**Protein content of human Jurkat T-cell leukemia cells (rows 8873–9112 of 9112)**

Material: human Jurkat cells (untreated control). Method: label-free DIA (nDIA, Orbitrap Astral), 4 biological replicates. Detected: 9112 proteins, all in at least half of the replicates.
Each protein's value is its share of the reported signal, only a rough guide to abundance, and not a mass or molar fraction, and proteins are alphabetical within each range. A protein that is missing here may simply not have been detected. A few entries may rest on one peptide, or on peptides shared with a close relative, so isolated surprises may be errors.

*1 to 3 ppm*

| gene | description |
| --- | --- |
| C1orf159 | Uncharacterized protein C1orf159 |
| C3orf86 | Uncharacterized protein C3orf86 |
| GPR68 | G-protein coupled receptor 68 |
| IQCC | IQ domain-containing protein C |
| MCOLN2 | Mucolipin-2 |
| MKNK2 | MAP kinase-interacting serine/threonine-protein kinase 2 |
| PALB2 | Partner and localizer of BRCA2 |
| SPHK1 | Sphingosine kinase 1 |
| SPRTN | DNA-dependent metalloprotease SPRTN |
| ZKSCAN2 | Zinc finger protein with KRAB and SCAN domains 2 |
| ZNF616 | Zinc finger protein 616 |
| ZNF675 | Zinc finger protein 675 |
| ZNF724 | Zinc finger protein 724 |
| ZNF766 | Zinc finger protein 766 |

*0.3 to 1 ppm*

| gene | protein name |
| --- | --- |
| ACTA1 | Actin, alpha skeletal muscle |
| AGBL5 | Cytosolic carboxypeptidase-like protein 5 |
| AMER1 | APC membrane recruitment protein 1 |
| ANKRD13C | Ankyrin repeat domain-containing protein 13C |
| ARL16 | ADP-ribosylation factor-like protein 16 |
| ATF7IP2 | Activating transcription factor 7-interacting protein 2 |
| ATG10 | Ubiquitin-like-conjugating enzyme ATG10 |
| BCAS1 | Breast carcinoma-amplified sequence 1 |
| BFAR | Bifunctional apoptosis regulator |
| BMPR1A | Bone morphogenetic protein receptor type-1A |
| BTN3A2 | Butyrophilin subfamily 3 member A2 |
| C12orf60 | Uncharacterized protein C12orf60 |
| CACNB1 | Voltage-dependent L-type calcium channel subunit beta-1 |
| CACNB2 | Voltage-dependent L-type calcium channel subunit beta-2 |
| CCSAP | Centriole, cilia and spindle-associated protein |
| CD69 | Early activation antigen CD69 |
| CD96 | T-cell surface protein tactile |
| CDC42BPB | Serine/threonine-protein kinase MRCK beta |
| CFLAR | CASP8 and FADD-like apoptosis regulator |
| CHRNA9 | Neuronal acetylcholine receptor subunit alpha-9 |
| CIBAR1 | CBY1-interacting BAR domain-containing protein 1 |
| CLOCK | Circadian locomoter output cycles protein kaput |
| CMTM8 | CKLF-like MARVEL transmembrane domain-containing protein 8 |
| CNNM1 | Metal transporter CNNM1 |
| CNR2 | Cannabinoid receptor 2 |
| COA5 | Cytochrome c oxidase assembly factor 5 |
| COQ4 | Ubiquinone biosynthesis protein COQ4 homolog, mitochondrial |
| CREBZF | CREB/ATF bZIP transcription factor |
| CSRNP2 | Cysteine/serine-rich nuclear protein 2 |
| CTSW | Cathepsin W |
| CXCR3 | C-X-C chemokine receptor type 3 |
| DEPDC1 | DEP domain-containing protein 1A |
| DNAAF3 | Dynein axonemal assembly factor 3 |
| DNAAF4 | Dynein axonemal assembly factor 4 |
| DNTT | DNA nucleotidylexotransferase |
| E2F7 | Transcription factor E2F7 |
| EFCAB11 | EF-hand calcium-binding domain-containing protein 11 |
| ENTPD4 | Ectonucleoside triphosphate diphosphohydrolase 4 |
| ERMARD | Endoplasmic reticulum membrane-associated RNA degradation protein |
| ETAA1 | Ewing's tumor-associated antigen 1 |
| EVA1C | Protein eva-1 homolog C |
| EVC2 | Limbin |
| EXO5 | Exonuclease V |
| F13A1 | Coagulation factor XIII A chain |
| FAAP20 | Fanconi anemia core complex-associated protein 20 |
| FAM184A | Protein FAM184A |
| FAM200C | Protein FAM200C |
| FAM219A | Protein FAM219A |
| FAM219B | Protein FAM219B |
| FANCC | Fanconi anemia group C protein |
| FBF1 | Fas-binding factor 1 |
| FBXO31 | F-box only protein 31 |
| FBXO34 | F-box only protein 34 |
| FBXW7 | F-box/WD repeat-containing protein 7 |
| FOXO1 | Forkhead box protein O1 |
| FRAT2 | GSK-3-binding protein FRAT2 |
| GJA3 | Gap junction alpha-3 protein |
| GLIPR1 | Glioma pathogenesis-related protein 1 |
| H2BC5 | Histone H2B type 1-D |
| HDAC9 | Histone deacetylase 9 |
| HLA-F | HLA class I histocompatibility antigen, alpha chain F |
| IFFO2 | Intermediate filament family orphan 2 |
| IFNAR2 | Interferon alpha/beta receptor 2 |
| IFT80 | Intraflagellar transport protein 80 homolog |
| IL32 | Interleukin-32 |
| INVS | Inversin |
| KCNN1 | Small conductance calcium-activated potassium channel protein 1 |
| KCTD7 | BTB/POZ domain-containing protein KCTD7 |
| KIAA0513 | Uncharacterized protein KIAA0513 |
| KIF24 | Kinesin-like protein KIF24 |
| KIF5A | Kinesin heavy chain isoform 5A |
| KIZ | Centrosomal protein kizuna |
| KLHL28 | Kelch-like protein 28 |
| KRT3 | Keratin, type II cytoskeletal 3 |
| LCORL | Ligand-dependent nuclear receptor corepressor-like protein |
| LY96 | Lymphocyte antigen 96 |
| LYRM1 | LYR motif-containing protein 1 |
| MFAP3 | Microfibril-associated glycoprotein 3 |
| MFSD14A | Hippocampus abundant transcript 1 protein |
| MFSD8 | Major facilitator superfamily domain-containing protein 8 |
| MPND | MPN domain-containing protein |
| MTHFD2L | Bifunctional methylenetetrahydrofolate dehydrogenase/cyclohydrolase 2, mitochondrial |
| NDFIP2 | NEDD4 family-interacting protein 2 |
| NDST3 | Bifunctional heparan sulfate N-deacetylase/N-sulfotransferase 3 |
| NEK8 | Serine/threonine-protein kinase Nek8 |
| NOTCH2 | Neurogenic locus notch homolog protein 2 |
| NPC1L1 | NPC1-like intracellular cholesterol transporter 1 |
| NR1H2 | Oxysterols receptor LXR-beta |
| ODC1 | Ornithine decarboxylase |
| OSER1 | Oxidative stress-responsive serine-rich protein 1 |
| OTX1 | Homeobox protein OTX1 |
| PAQR8 | Membrane progestin receptor beta |
| PBX3 | Pre-B-cell leukemia transcription factor 3 |
| PKIA | cAMP-dependent protein kinase inhibitor alpha |
| PLD6 | Mitochondrial cardiolipin hydrolase |
| PLPP1 | Phospholipid phosphatase 1 |
| PMS2CL | Protein PMS2CL |
| POSTN | Periostin |
| PSTK | L-seryl-tRNA(Sec) kinase |
| PTPRB | Receptor-type tyrosine-protein phosphatase beta |
| RAD52 | DNA repair protein RAD52 homolog |
| RADIL | Ras-associating and dilute domain-containing protein |
| RIMBP3C/RIMBP3B/RIMBP3 | RIMS-binding protein 3C |
| RIMKLA | N-acetylaspartylglutamate synthase A |
| RNF111 | E3 ubiquitin-protein ligase Arkadia |
| RNF145 | RING finger protein 145 |
| SELENOM | Selenoprotein M |
| SEMA3G | Semaphorin-3G |
| SETD9 | SET domain-containing protein 9 |
| SHLD2 | Shieldin complex subunit 2 |
| SHLD3 | Shieldin complex subunit 3 |
| SIDT1 | SID1 transmembrane family member 1 |
| SLC39A9 | Zinc transporter ZIP9 |
| SLC48A1 | Heme transporter HRG1 |
| SLC9B2 | Sodium/hydrogen exchanger 9B2 |
| SMO | Protein smoothened |
| SNURF | SNRPN upstream reading frame protein |
| SNX22 | Sorting nexin-22 |
| SOSTDC1 | Sclerostin domain-containing protein 1 |
| SPSB3 | SPRY domain-containing SOCS box protein 3 |
| STK16 | Serine/threonine-protein kinase 16 |
| STOX1 | Storkhead-box protein 1 |
| SWI5 | DNA repair protein SWI5 homolog |
| SYT5 | Synaptotagmin-5 |
| TCFL5 | Transcription factor-like 5 protein |
| TEF | Thyrotroph embryonic factor |
| TEN1 | CST complex subunit TEN1 |
| TENT5C | Terminal nucleotidyltransferase 5C |
| THAP1 | THAP domain-containing protein 1 |
| TMEM141 | Transmembrane protein 141 |
| TMEM14B | Transmembrane protein 14B |
| TMOD1 | Tropomodulin-1 |
| TRAK2 | Trafficking kinesin-binding protein 2 |
| TRIM23 | E3 ubiquitin-protein ligase TRIM23 |
| TRIO | Triple functional domain protein |
| TRMO | tRNA (adenine(37)-N6)-methyltransferase |
| TRMT10B | tRNA methyltransferase 10 homolog B |
| TULP4 | Tubby-related protein 4 |
| USP27X | Ubiquitin carboxyl-terminal hydrolase 27 |
| USP49 | Ubiquitin carboxyl-terminal hydrolase 49 |
| USPL1 | SUMO-specific isopeptidase USPL1 |
| VAMP1 | Vesicle-associated membrane protein 1 |
| WBP1L | WW domain binding protein 1-like |
| WIPI1 | WD repeat domain phosphoinositide-interacting protein 1 |
| WTIP | Wilms tumor protein 1-interacting protein |
| XBP1 | X-box-binding protein 1 |
| ZBTB34 | Zinc finger and BTB domain-containing protein 34 |
| ZBTB5 | Zinc finger and BTB domain-containing protein 5 |
| ZBTB6 | Zinc finger and BTB domain-containing protein 6 |
| ZC3H12D | Probable ribonuclease ZC3H12D |
| ZDHHC2 | Palmitoyltransferase ZDHHC2 |
| ZFAT | Zinc finger protein ZFAT |
| ZFTA | Zinc finger translocation-associated protein |
| ZFX | Zinc finger X-chromosomal protein |
| ZKSCAN5 | Zinc finger protein with KRAB and SCAN domains 5 |
| ZNF12 | Zinc finger protein 12 |
| ZNF134 | Zinc finger protein 134 |
| ZNF197 | Zinc finger protein 197 |
| ZNF227 | Zinc finger protein 227 |
| ZNF235 | Zinc finger protein 235 |
| ZNF250 | Zinc finger protein 250 |
| ZNF275 | Zinc finger protein 275 |
| ZNF28 | Zinc finger protein 28 |
| ZNF302 | Zinc finger protein 302 |
| ZNF304 | Zinc finger protein 304 |
| ZNF337 | Zinc finger protein 337 |
| ZNF354B | Zinc finger protein 354B |
| ZNF43 | Zinc finger protein 43 |
| ZNF431 | Zinc finger protein 431 |
| ZNF44 | Zinc finger protein 44 |
| ZNF442 | Zinc finger protein 442 |
| ZNF45 | Zinc finger protein 45 |
| ZNF516 | Zinc finger protein 516 |
| ZNF551 | Zinc finger protein 551 |
| ZNF555 | Zinc finger protein 555 |
| ZNF575 | Zinc finger protein 575 |
| ZNF584 | Zinc finger protein 584 |
| ZNF586 | Zinc finger protein 586 |
| ZNF623 | Zinc finger protein 623 |
| ZNF624 | Zinc finger protein 624 |
| ZNF680 | Zinc finger protein 680 |
| ZNF749 | Zinc finger protein 749 |
| ZNF764 | Zinc finger protein 764 |
| ZNF77 | Zinc finger protein 77 |
| ZNF85 | Zinc finger protein 85 |
| ZNRF1 | E3 ubiquitin-protein ligase ZNRF1 |

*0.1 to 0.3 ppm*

| symbol | name |
| --- | --- |
| AJUBA | LIM domain-containing protein ajuba |
| ARMCX4 | Armadillo repeat-containing X-linked protein 4 |
| BRME1 | Break repair meiotic recombinase recruitment factor 1 |
| CDK20 | Cyclin-dependent kinase 20 |
| EXPH5 | Exophilin-5 |
| FAM161B | Protein FAM161B |
| GBA2 | Non-lysosomal glucosylceramidase |
| HRNR | Hornerin |
| IRX3 | Iroquois-class homeodomain protein IRX-3 |
| LETM2 | LETM1 domain-containing protein LETM2, mitochondrial |
| MAGEE1 | Melanoma-associated antigen E1 |
| MAP3K15 | Mitogen-activated protein kinase kinase kinase 15 |
| MAP6D1 | MAP6 domain-containing protein 1 |
| NEDD9 | Enhancer of filamentation 1 |
| PMAIP1 | Phorbol-12-myristate-13-acetate-induced protein 1 |
| PRPS1L1 | Ribose-phosphate pyrophosphokinase 3 |
| PRRT4 | Proline-rich transmembrane protein 4 |
| RXFP1 | Relaxin receptor 1 |
| SIX1 | Homeobox protein SIX1 |
| TMEM106C | Transmembrane protein 106C |
| TTBK2 | Tau-tubulin kinase 2 |
| USF3 | Basic helix-loop-helix domain-containing protein USF3 |
| VILL | Villin-like protein |
| ZNF18 | Zinc finger protein 18 |
| ZNF200 | Zinc finger protein 200 |
| ZNF26 | Zinc finger protein 26 |
| ZNF426 | Zinc finger protein 426 |
| ZNF470 | Zinc finger protein 470 |
| ZNF525 | Zinc finger protein 525 |

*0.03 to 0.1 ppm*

| symbol | description |
| --- | --- |
| ARHGAP33 | Rho GTPase-activating protein 33 |
| ATG4D | Cysteine protease ATG4D |
| C1orf53 | Uncharacterized protein C1orf53 |
| TMTC4 | Protein O-mannosyl-transferase TMTC4 |
| ZNF169 | Zinc finger protein 169 |
| ZNF17 | Zinc finger protein 17 |
| ZNF212 | Zinc finger protein 212 |
| ZNF664 | Zinc finger protein 664 |

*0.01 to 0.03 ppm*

| gene name | protein name |
| --- | --- |
| MYO3A | Myosin-IIIa |
| NR1D1 | Nuclear receptor subfamily 1 group D member 1 |
| ZSCAN32 | Zinc finger and SCAN domain-containing protein 32 |